Title: Caenorhabditis elegans mec-17 – Alpha-tubulin N-acetyltransferase 1

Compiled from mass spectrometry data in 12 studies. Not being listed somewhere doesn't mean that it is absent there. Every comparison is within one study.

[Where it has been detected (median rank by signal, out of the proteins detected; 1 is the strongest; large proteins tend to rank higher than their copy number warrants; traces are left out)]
- dauer larva | #1700 of 3100 (1 study)
- whole body | #1700 of 3100 (2 studies, 560 to 2900)
- whole organism | #2400 of 4500 (2 studies, 2300 to 2500)
- whole animal | #3000 of 5000 (3 studies, 2600 to 4100)
- young adult | #3400 of 4900 (1 study)

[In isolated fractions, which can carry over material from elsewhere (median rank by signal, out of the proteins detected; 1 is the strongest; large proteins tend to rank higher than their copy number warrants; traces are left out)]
- whole-animal lysate, soluble fraction | #1200 of 4000 (1 study)

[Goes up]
- whole adult Caenorhabditis elegans worms fed E. coli HT115 | adult day 12 vs adult day 2, both control RNAi | 1.9-fold (n=5)
- whole 4-day-old adult Caenorhabditis elegans EG1285 unc-47p::GFP GABAergic reporter worms | 200 µg/mL silica nanoparticles vs water mock control | quantified only in silica NPs (n=6)